ripA, Peptidoglycan endopeptidase RipA in Mycobacterium tuberculosis

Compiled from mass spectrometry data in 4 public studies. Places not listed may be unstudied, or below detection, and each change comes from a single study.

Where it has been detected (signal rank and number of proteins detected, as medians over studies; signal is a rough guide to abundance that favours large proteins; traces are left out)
cultured cells; #1100 of 1800 (2 studies, 1000 to 1200)

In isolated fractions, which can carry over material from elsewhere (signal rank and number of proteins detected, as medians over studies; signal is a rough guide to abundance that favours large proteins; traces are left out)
cultured cells, culture medium; #26 of 730 (1 study)

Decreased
zinc-limited vs zinc-replete medium, in Mycobacterium tuberculosis H37Rv cultures in Sauton's medium: quantified only in Zn replete (n=3)
acid stress pH 4.5 vs pH 6.5, in cell lysate of Mycobacterium tuberculosis clinical isolate S169 cultures: 4.7x (n=3)
acid stress pH 4.5 vs pH 6.5, in culture filtrate of Mycobacterium tuberculosis clinical isolate S169 cultures: 2x (n=3)